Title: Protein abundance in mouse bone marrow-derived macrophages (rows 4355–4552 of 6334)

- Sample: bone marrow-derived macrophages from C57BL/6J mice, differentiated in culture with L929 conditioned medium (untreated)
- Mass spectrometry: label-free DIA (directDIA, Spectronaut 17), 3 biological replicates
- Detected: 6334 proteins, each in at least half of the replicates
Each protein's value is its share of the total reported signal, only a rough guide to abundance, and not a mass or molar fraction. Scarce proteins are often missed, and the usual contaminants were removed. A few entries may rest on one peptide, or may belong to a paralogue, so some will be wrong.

{"rank": 4355, "gene name": "Micu2", "description": "Calcium uptake protein 2, mitochondrial", "amount (ppm)": 19}
{"rank": 4356, "gene name": "Eef1akmt1", "description": "EEF1A lysine methyltransferase 1", "amount (ppm)": 19}
{"rank": 4357, "gene name": "Pkn2", "description": "Serine/threonine-protein kinase N2", "amount (ppm)": 19}
{"rank": 4358, "gene name": "Qrich1", "description": "Transcriptional regulator QRICH1", "amount (ppm)": 19}
{"rank": 4359, "gene name": "Tfam", "description": "Transcription factor A, mitochondrial", "amount (ppm)": 19}
{"rank": 4360, "gene name": "Ilkap", "description": "Integrin-linked kinase-associated serine/threonine phosphatase 2C", "amount (ppm)": 19}
{"rank": 4361, "gene name": "Bckdk", "description": "Branched-chain alpha-ketoacid dehydrogenase kinase", "amount (ppm)": 19}
{"rank": 4362, "gene name": "Dyrk1a", "description": "Dual specificity tyrosine-phosphorylation-regulated kinase 1A", "amount (ppm)": 19}
{"rank": 4363, "gene name": "Dph5", "description": "Diphthine methyl ester synthase", "amount (ppm)": 19}
{"rank": 4364, "gene name": "Gtf3c2", "description": "General transcription factor 3C polypeptide 2", "amount (ppm)": 19}
{"rank": 4365, "gene name": "Mecp2", "description": "Methyl-CpG-binding protein 2", "amount (ppm)": 19}
{"rank": 4366, "gene name": "Trim16", "description": "Tripartite motif-containing protein 16", "amount (ppm)": 19}
{"rank": 4367, "gene name": "Cav2", "description": "Caveolin-2", "amount (ppm)": 19}
{"rank": 4368, "gene name": "Atrx", "description": "Transcriptional regulator ATRX", "amount (ppm)": 19}
{"rank": 4369, "gene name": "Sgk3", "description": "Serine/threonine-protein kinase Sgk3", "amount (ppm)": 19}
{"rank": 4370, "gene name": "Rbm26", "description": "RNA-binding protein 26", "amount (ppm)": 19}
{"rank": 4371, "gene name": "Susd6", "description": "Sushi domain-containing protein 6", "amount (ppm)": 19}
{"rank": 4372, "gene name": "Cyb5r4", "description": "Cytochrome b5 reductase 4", "amount (ppm)": 19}
{"rank": 4373, "gene name": "Rrp1b", "description": "Ribosomal RNA processing protein 1 homolog B", "amount (ppm)": 19}
{"rank": 4374, "gene name": "Nckipsd", "description": "NCK-interacting protein with SH3 domain", "amount (ppm)": 19}
{"rank": 4375, "gene name": "Jmjd1c", "description": "Probable JmjC domain-containing histone demethylation protein 2C", "amount (ppm)": 19}
{"rank": 4376, "gene name": "Prkch", "description": "Protein kinase C eta type", "amount (ppm)": 19}
{"rank": 4377, "gene name": "Scyl3", "description": "Protein-associating with the carboxyl-terminal domain of ezrin", "amount (ppm)": 19}
{"rank": 4378, "gene name": "Thyn1", "description": "Thymocyte nuclear protein 1", "amount (ppm)": 18}
{"rank": 4379, "gene name": "Aatf", "description": "Protein AATF", "amount (ppm)": 18}
{"rank": 4380, "gene name": "Golm1", "description": "Golgi membrane protein 1", "amount (ppm)": 18}
{"rank": 4381, "gene name": "Cln3", "description": "Battenin", "amount (ppm)": 18}
{"rank": 4382, "gene name": "Rhbdf2", "description": "Inactive rhomboid protein 2", "amount (ppm)": 18}
{"rank": 4383, "gene name": "Ergic3", "description": "Endoplasmic reticulum-Golgi intermediate compartment protein 3", "amount (ppm)": 18}
{"rank": 4384, "gene name": "Spg7", "description": "Mitochondrial inner membrane m-AAA protease component paraplegin", "amount (ppm)": 18}
{"rank": 4385, "gene name": "Dipk2a", "description": "Divergent protein kinase domain 2A", "amount (ppm)": 18}
{"rank": 4386, "gene name": "Ubr7", "description": "Putative E3 ubiquitin-protein ligase UBR7", "amount (ppm)": 18}
{"rank": 4387, "gene name": "Timm10", "description": "Mitochondrial import inner membrane translocase subunit Tim10", "amount (ppm)": 18}
{"rank": 4388, "gene name": "Scfd2", "description": "Sec1 family domain-containing protein 2", "amount (ppm)": 18}
{"rank": 4389, "gene name": "Abcg1", "description": "ATP-binding cassette sub-family G member 1", "amount (ppm)": 18}
{"rank": 4390, "gene name": "Vps13a", "description": "Intermembrane lipid transfer protein VPS13A", "amount (ppm)": 18}
{"rank": 4391, "gene name": "Atg101", "description": "Autophagy-related protein 101", "amount (ppm)": 18}
{"rank": 4392, "gene name": "Nol6", "description": "Nucleolar protein 6", "amount (ppm)": 18}
{"rank": 4393, "gene name": "Nrf1", "description": "Nuclear respiratory factor 1", "amount (ppm)": 18}
{"rank": 4394, "gene name": "Mrpl34", "description": "Large ribosomal subunit protein bL34m", "amount (ppm)": 18}
{"rank": 4395, "gene name": "Pts", "description": "6-pyruvoyl tetrahydrobiopterin synthase", "amount (ppm)": 18}
{"rank": 4396, "gene name": "Rab29", "description": "Ras-related protein Rab-7L1", "amount (ppm)": 18}
{"rank": 4397, "gene name": "Kifap3", "description": "Kinesin-associated protein 3", "amount (ppm)": 18}
{"rank": 4398, "gene name": "Zbtb7a", "description": "Zinc finger and BTB domain-containing protein 7A", "amount (ppm)": 18}
{"rank": 4399, "gene name": "Tlr4", "description": "Toll-like receptor 4", "amount (ppm)": 18}
{"rank": 4400, "gene name": "Pros1", "description": "Vitamin K-dependent protein S", "amount (ppm)": 18}
{"rank": 4401, "gene name": "Rgl2", "description": "Ral guanine nucleotide dissociation stimulator-like 2", "amount (ppm)": 18}
{"rank": 4402, "gene name": "Rnf141", "description": "RING finger protein 141", "amount (ppm)": 18}
{"rank": 4403, "gene name": "Ptdss2", "description": "Phosphatidylserine synthase 2", "amount (ppm)": 18}
{"rank": 4404, "gene name": "Nmes1", "description": "Normal mucosa of esophagus-specific gene 1 protein", "amount (ppm)": 18}
{"rank": 4405, "gene name": "Supv3l1", "description": "ATP-dependent RNA helicase SUPV3L1, mitochondrial", "amount (ppm)": 18}
{"rank": 4406, "gene name": "Qtrt1", "description": "Queuine tRNA-ribosyltransferase catalytic subunit 1", "amount (ppm)": 18}
{"rank": 4407, "gene name": "Reep3", "description": "Receptor expression-enhancing protein 3", "amount (ppm)": 18}
{"rank": 4408, "gene name": "Setdb1", "description": "Histone-lysine N-methyltransferase SETDB1", "amount (ppm)": 18}
{"rank": 4409, "gene name": "Rbm33", "description": "RNA-binding protein 33", "amount (ppm)": 18}
{"rank": 4410, "gene name": "Chek2", "description": "Serine/threonine-protein kinase Chk2", "amount (ppm)": 18}
{"rank": 4411, "gene name": "Haus5", "description": "HAUS augmin-like complex subunit 5", "amount (ppm)": 18}
{"rank": 4412, "gene name": "Gtf2a2", "description": "Transcription initiation factor IIA subunit 2", "amount (ppm)": 18}
{"rank": 4413, "gene name": "Bcas3", "description": "BCAS3 microtubule associated cell migration factor", "amount (ppm)": 18}
{"rank": 4414, "gene name": "Ggact", "description": "Gamma-glutamylaminecyclotransferase", "amount (ppm)": 18}
{"rank": 4415, "gene name": "Bdh1", "description": "D-beta-hydroxybutyrate dehydrogenase, mitochondrial", "amount (ppm)": 18}
{"rank": 4416, "gene name": "Med15", "description": "Mediator of RNA polymerase II transcription subunit 15", "amount (ppm)": 18}
{"rank": 4417, "gene name": "Polr2i", "description": "DNA-directed RNA polymerase II subunit RPB9", "amount (ppm)": 18}
{"rank": 4418, "gene name": "Ogfod3", "description": "2-oxoglutarate and iron-dependent oxygenase domain-containing protein 3", "amount (ppm)": 18}
{"rank": 4419, "gene name": "Serhl", "description": "Serine hydrolase-like protein", "amount (ppm)": 18}
{"rank": 4420, "gene name": "Bet1l", "description": "BET1-like protein", "amount (ppm)": 18}
{"rank": 4421, "gene name": "Naa30", "description": "N-alpha-acetyltransferase 30", "amount (ppm)": 18}
{"rank": 4422, "gene name": "Phf6", "description": "PHD finger protein 6", "amount (ppm)": 18}
{"rank": 4423, "gene name": "Snx15", "description": "Sorting nexin-15", "amount (ppm)": 18}
{"rank": 4424, "gene name": "Cetn3", "description": "Centrin-3", "amount (ppm)": 18}
{"rank": 4425, "gene name": "Becn1", "description": "Beclin-1", "amount (ppm)": 18}
{"rank": 4426, "gene name": "Plac8", "description": "Placenta-specific gene 8 protein", "amount (ppm)": 18}
{"rank": 4427, "gene name": "Cnnm3", "description": "Metal transporter CNNM3", "amount (ppm)": 18}
{"rank": 4428, "gene name": "Cdc42ep4", "description": "Cdc42 effector protein 4", "amount (ppm)": 18}
{"rank": 4429, "gene name": "Tmem135", "description": "Transmembrane protein 135", "amount (ppm)": 18}
{"rank": 4430, "gene name": "Q9D7E4", "description": "UPF0449 protein C19orf25 homolog", "amount (ppm)": 18}
{"rank": 4431, "gene name": "Brf2", "description": "Transcription factor IIIB 50 kDa subunit", "amount (ppm)": 18}
{"rank": 4432, "gene name": "Pdcd4", "description": "Programmed cell death protein 4", "amount (ppm)": 18}
{"rank": 4433, "gene name": "Ube2j2", "description": "Ubiquitin-conjugating enzyme E2 J2", "amount (ppm)": 18}
{"rank": 4434, "gene name": "Myo7a", "description": "Unconventional myosin-VIIa", "amount (ppm)": 18}
{"rank": 4435, "gene name": "Parn", "description": "Poly(A)-specific ribonuclease PARN", "amount (ppm)": 18}
{"rank": 4436, "gene name": "Pwp1", "description": "Periodic tryptophan protein 1 homolog", "amount (ppm)": 18}
{"rank": 4437, "gene name": "Traf2", "description": "TNF receptor-associated factor 2", "amount (ppm)": 18}
{"rank": 4438, "gene name": "Supt4h1a", "description": "Transcription elongation factor SPT4-A", "amount (ppm)": 18}
{"rank": 4439, "gene name": "Dph1", "description": "2-(3-amino-3-carboxypropyl)histidine synthase subunit 1", "amount (ppm)": 18}
{"rank": 4440, "gene name": "Cd1d1", "description": "Antigen-presenting glycoprotein CD1d1", "amount (ppm)": 18}
{"rank": 4441, "gene name": "D17h6s53e", "description": "Uncharacterized protein C6orf47 homolog", "amount (ppm)": 18}
{"rank": 4442, "gene name": "Med19", "description": "Mediator of RNA polymerase II transcription subunit 19", "amount (ppm)": 18}
{"rank": 4443, "gene name": "Gtpbp8", "description": "GTP-binding protein 8", "amount (ppm)": 18}
{"rank": 4444, "gene name": "Zdhhc17", "description": "Palmitoyltransferase ZDHHC17", "amount (ppm)": 18}
{"rank": 4445, "gene name": "Taf9", "description": "Transcription initiation factor TFIID subunit 9", "amount (ppm)": 18}
{"rank": 4446, "gene name": "Spg11", "description": "Spatacsin", "amount (ppm)": 18}
{"rank": 4447, "gene name": "Stx6", "description": "Syntaxin-6", "amount (ppm)": 18}
{"rank": 4448, "gene name": "Cox16", "description": "Cytochrome c oxidase assembly protein COX16 homolog, mitochondrial", "amount (ppm)": 18}
{"rank": 4449, "gene name": "Tec", "description": "Tyrosine-protein kinase Tec", "amount (ppm)": 18}
{"rank": 4450, "gene name": "Birc5", "description": "Baculoviral IAP repeat-containing protein 5", "amount (ppm)": 18}
{"rank": 4451, "gene name": "Wdr13", "description": "WD repeat-containing protein 13", "amount (ppm)": 18}
{"rank": 4452, "gene name": "Cd37", "description": "Leukocyte antigen CD37", "amount (ppm)": 18}
{"rank": 4453, "gene name": "Ipo8", "description": "Importin-8", "amount (ppm)": 18}
{"rank": 4454, "gene name": "Dcp1a", "description": "mRNA-decapping enzyme 1A", "amount (ppm)": 18}
{"rank": 4455, "gene name": "Wdr62", "description": "WD repeat-containing protein 62", "amount (ppm)": 18}
{"rank": 4456, "gene name": "Kcnn4", "description": "Intermediate conductance calcium-activated potassium channel protein 4", "amount (ppm)": 18}
{"rank": 4457, "gene name": "Polr1e", "description": "DNA-directed RNA polymerase I subunit RPA49", "amount (ppm)": 18}
{"rank": 4458, "gene name": "Ddx54", "description": "ATP-dependent RNA helicase DDX54", "amount (ppm)": 18}
{"rank": 4459, "gene name": "Tbc1d1", "description": "TBC1 domain family member 1", "amount (ppm)": 18}
{"rank": 4460, "gene name": "Map3k2", "description": "Mitogen-activated protein kinase kinase kinase 2", "amount (ppm)": 18}
{"rank": 4461, "gene name": "Mdfic", "description": "MyoD family inhibitor domain-containing protein", "amount (ppm)": 18}
{"rank": 4462, "gene name": "Ubp1", "description": "Upstream-binding protein 1", "amount (ppm)": 18}
{"rank": 4463, "gene name": "Hikeshi", "description": "Protein Hikeshi", "amount (ppm)": 18}
{"rank": 4464, "gene name": "Sugp1", "description": "SURP and G-patch domain-containing protein 1", "amount (ppm)": 18}
{"rank": 4465, "gene name": "Ctdnep1", "description": "CTD nuclear envelope phosphatase 1", "amount (ppm)": 18}
{"rank": 4466, "gene name": "Mrpl49", "description": "Large ribosomal subunit protein mL49", "amount (ppm)": 18}
{"rank": 4467, "gene name": "Cdc27", "description": "Cell division cycle protein 27 homolog", "amount (ppm)": 18}
{"rank": 4468, "gene name": "Poglut2", "description": "Protein O-glucosyltransferase 2", "amount (ppm)": 18}
{"rank": 4469, "gene name": "Itm2c", "description": "Integral membrane protein 2C", "amount (ppm)": 18}
{"rank": 4470, "gene name": "Kif3b", "description": "Kinesin-like protein KIF3B", "amount (ppm)": 18}
{"rank": 4471, "gene name": "Tmem126b", "description": "Complex I assembly factor TMEM126B, mitochondrial", "amount (ppm)": 18}
{"rank": 4472, "gene name": "B3GNT2", "description": "N-acetyllactosaminide beta-1,3-N-acetylglucosaminyltransferase 2", "amount (ppm)": 18}
{"rank": 4473, "gene name": "Slc39a7", "description": "Zinc transporter SLC39A7", "amount (ppm)": 18}
{"rank": 4474, "gene name": "Tifa", "description": "TRAF-interacting protein with FHA domain-containing protein A", "amount (ppm)": 18}
{"rank": 4475, "gene name": "Crlf2", "description": "Cytokine receptor-like factor 2", "amount (ppm)": 18}
{"rank": 4476, "gene name": "Arid1b", "description": "AT-rich interactive domain-containing protein 1B", "amount (ppm)": 18}
{"rank": 4477, "gene name": "C2cd2l", "description": "Phospholipid transfer protein C2CD2L", "amount (ppm)": 18}
{"rank": 4478, "gene name": "Paxbp1", "description": "PAX3- and PAX7-binding protein 1", "amount (ppm)": 18}
{"rank": 4479, "gene name": "Trmt5", "description": "tRNA (guanine(37)-N(1))-methyltransferase", "amount (ppm)": 18}
{"rank": 4480, "gene name": "Ncbp3", "description": "Nuclear cap-binding protein subunit 3", "amount (ppm)": 18}
{"rank": 4481, "gene name": "Hide1", "description": "Protein HIDE1", "amount (ppm)": 18}
{"rank": 4482, "gene name": "Nhsl3", "description": "NHS-like protein 3", "amount (ppm)": 18}
{"rank": 4483, "gene name": "Mtmr1", "description": "Phosphatidylinositol-3-phosphate phosphatase MTMR1", "amount (ppm)": 18}
{"rank": 4484, "gene name": "Smarcad1", "description": "SWI/SNF-related matrix-associated actin-dependent regulator of chromatin subfamily A containing DEAD/H box 1", "amount (ppm)": 18}
{"rank": 4485, "gene name": "Tbl3", "description": "Transducin beta-like protein 3", "amount (ppm)": 18}
{"rank": 4486, "gene name": "Irgq", "description": "Immunity-related GTPase family Q protein", "amount (ppm)": 18}
{"rank": 4487, "gene name": "Arap3", "description": "Arf-GAP with Rho-GAP domain, ANK repeat and PH domain-containing protein 3", "amount (ppm)": 18}
{"rank": 4488, "gene name": "Mtnd4", "description": "NADH-ubiquinone oxidoreductase chain 4", "amount (ppm)": 18}
{"rank": 4489, "gene name": "Foxo3", "description": "Forkhead box protein O3", "amount (ppm)": 17}
{"rank": 4490, "gene name": "Man1a2", "description": "Mannosyl-oligosaccharide 1,2-alpha-mannosidase IB", "amount (ppm)": 17}
{"rank": 4491, "gene name": "Etnk1", "description": "Ethanolamine kinase 1", "amount (ppm)": 17}
{"rank": 4492, "gene name": "Utp25", "description": "U3 small nucleolar RNA-associated protein 25 homolog", "amount (ppm)": 17}
{"rank": 4493, "gene name": "Cul4a", "description": "Cullin-4A", "amount (ppm)": 17}
{"rank": 4494, "gene name": "Ndufaf3", "description": "NADH dehydrogenase [ubiquinone] 1 alpha subcomplex assembly factor 3", "amount (ppm)": 17}
{"rank": 4495, "gene name": "Gstt2", "description": "Glutathione S-transferase theta-2", "amount (ppm)": 17}
{"rank": 4496, "gene name": "Rnf126", "description": "E3 ubiquitin-protein ligase RNF126", "amount (ppm)": 17}
{"rank": 4497, "gene name": "Polr1d", "description": "DNA-directed RNA polymerases I and III subunit RPAC2", "amount (ppm)": 17}
{"rank": 4498, "gene name": "Mitd1", "description": "MIT domain-containing protein 1", "amount (ppm)": 17}
{"rank": 4499, "gene name": "Znf330", "description": "Zinc finger protein 330", "amount (ppm)": 17}
{"rank": 4500, "gene name": "RO60", "description": "RNA-binding protein Ro60", "amount (ppm)": 17}
{"rank": 4501, "gene name": "Agpat2", "description": "1-acyl-sn-glycerol-3-phosphate acyltransferase beta", "amount (ppm)": 17}
{"rank": 4502, "gene name": "Fnbp4", "description": "Formin-binding protein 4", "amount (ppm)": 17}
{"rank": 4503, "gene name": "Tubgcp3", "description": "Gamma-tubulin complex component 3", "amount (ppm)": 17}
{"rank": 4504, "gene name": "Phax", "description": "Phosphorylated adapter RNA export protein", "amount (ppm)": 17}
{"rank": 4505, "gene name": "Lpcat1", "description": "Lysophosphatidylcholine acyltransferase 1", "amount (ppm)": 17}
{"rank": 4506, "gene name": "Chchd6", "description": "MICOS complex subunit Mic25", "amount (ppm)": 17}
{"rank": 4507, "gene name": "Ccm2", "description": "Cerebral cavernous malformations protein 2 homolog", "amount (ppm)": 17}
{"rank": 4508, "gene name": "Ralbp1", "description": "RalA-binding protein 1", "amount (ppm)": 17}
{"rank": 4509, "gene name": "Slc15a3", "description": "Solute carrier family 15 member 3", "amount (ppm)": 17}
{"rank": 4510, "gene name": "Mrrf", "description": "Ribosome-recycling factor, mitochondrial", "amount (ppm)": 17}
{"rank": 4511, "gene name": "Ikzf1", "description": "DNA-binding protein Ikaros", "amount (ppm)": 17}
{"rank": 4512, "gene name": "Ttf2", "description": "Transcription termination factor 2", "amount (ppm)": 17}
{"rank": 4513, "gene name": "Ube2b", "description": "Ubiquitin-conjugating enzyme E2 B", "amount (ppm)": 17}
{"rank": 4514, "gene name": "Selplg", "description": "P-selectin glycoprotein ligand 1", "amount (ppm)": 17}
{"rank": 4515, "gene name": "Dffa", "description": "DNA fragmentation factor subunit alpha", "amount (ppm)": 17}
{"rank": 4516, "gene name": "Coa6", "description": "Cytochrome c oxidase assembly factor 6 homolog", "amount (ppm)": 17}
{"rank": 4517, "gene name": "Mtatp8", "description": "ATP synthase F(0) complex subunit 8", "amount (ppm)": 17}
{"rank": 4518, "gene name": "Anapc4", "description": "Anaphase-promoting complex subunit 4", "amount (ppm)": 17}
{"rank": 4519, "gene name": "Mta1", "description": "Metastasis-associated protein MTA1", "amount (ppm)": 17}
{"rank": 4520, "gene name": "Clec10a", "description": "C-type lectin domain family 10 member A", "amount (ppm)": 17}
{"rank": 4521, "gene name": "Rpe", "description": "Ribulose-phosphate 3-epimerase", "amount (ppm)": 17}
{"rank": 4522, "gene name": "Yy1", "description": "Transcriptional repressor protein YY1", "amount (ppm)": 17}
{"rank": 4523, "gene name": "Mtif3", "description": "Translation initiation factor IF-3, mitochondrial", "amount (ppm)": 17}
{"rank": 4524, "gene name": "Smad1", "description": "Mothers against decapentaplegic homolog 1", "amount (ppm)": 17}
{"rank": 4525, "gene name": "mt-Nd2", "description": "NADH-ubiquinone oxidoreductase chain 2", "amount (ppm)": 17}
{"rank": 4526, "gene name": "Gcc1", "description": "GRIP and coiled-coil domain-containing protein 1", "amount (ppm)": 17}
{"rank": 4527, "gene name": "Nol7", "description": "U3 small nucleolar RNA-associated protein NOL7", "amount (ppm)": 17}
{"rank": 4528, "gene name": "Tsc2", "description": "Tuberin", "amount (ppm)": 17}
{"rank": 4529, "gene name": "Med23", "description": "Mediator of RNA polymerase II transcription subunit 23", "amount (ppm)": 17}
{"rank": 4530, "gene name": "Mkln1", "description": "Muskelin", "amount (ppm)": 17}
{"rank": 4531, "gene name": "Mccc2", "description": "Methylcrotonoyl-CoA carboxylase beta chain, mitochondrial", "amount (ppm)": 17}
{"rank": 4532, "gene name": "Stx16", "description": "Syntaxin-16", "amount (ppm)": 17}
{"rank": 4533, "gene name": "Nlrp3", "description": "NACHT, LRR and PYD domains-containing protein 3", "amount (ppm)": 17}
{"rank": 4534, "gene name": "Dctpp1", "description": "dCTP pyrophosphatase 1", "amount (ppm)": 17}
{"rank": 4535, "gene name": "Tgfbrap1", "description": "Transforming growth factor-beta receptor-associated protein 1", "amount (ppm)": 17}
{"rank": 4536, "gene name": "Gins2", "description": "DNA replication complex GINS protein PSF2", "amount (ppm)": 17}
{"rank": 4537, "gene name": "Pam16", "description": "Mitochondrial import inner membrane translocase subunit TIM16", "amount (ppm)": 17}
{"rank": 4538, "gene name": "Uqcc1", "description": "Ubiquinol-cytochrome c reductase complex assembly factor 1", "amount (ppm)": 17}
{"rank": 4539, "gene name": "Cspg4", "description": "Chondroitin sulfate proteoglycan 4", "amount (ppm)": 17}
{"rank": 4540, "gene name": "Ythdc2", "description": "3'-5' RNA helicase YTHDC2", "amount (ppm)": 17}
{"rank": 4541, "gene name": "Elp5", "description": "Elongator complex protein 5", "amount (ppm)": 17}
{"rank": 4542, "gene name": "Fmn1", "description": "Formin-1", "amount (ppm)": 17}
{"rank": 4543, "gene name": "Acot2", "description": "Acyl-coenzyme A thioesterase 2, mitochondrial", "amount (ppm)": 17}
{"rank": 4544, "gene name": "Pgpep1", "description": "Pyroglutamyl-peptidase 1", "amount (ppm)": 17}
{"rank": 4545, "gene name": "Galt", "description": "Galactose-1-phosphate uridylyltransferase", "amount (ppm)": 17}
{"rank": 4546, "gene name": "Fn3krp", "description": "Ketosamine-3-kinase", "amount (ppm)": 17}
{"rank": 4547, "gene name": "Haus7", "description": "HAUS augmin-like complex subunit 7", "amount (ppm)": 17}
{"rank": 4548, "gene name": "Uvrag", "description": "UV radiation resistance-associated protein", "amount (ppm)": 17}
{"rank": 4549, "gene name": "Fadd", "description": "FAS-associated death domain protein", "amount (ppm)": 17}
{"rank": 4550, "gene name": "Mob3a", "description": "MOB kinase activator 3A", "amount (ppm)": 17}
{"rank": 4551, "gene name": "Cnot11", "description": "CCR4-NOT transcription complex subunit 11", "amount (ppm)": 17}
{"rank": 4552, "gene name": "Nsa2", "description": "Ribosome biogenesis protein NSA2 homolog", "amount (ppm)": 17}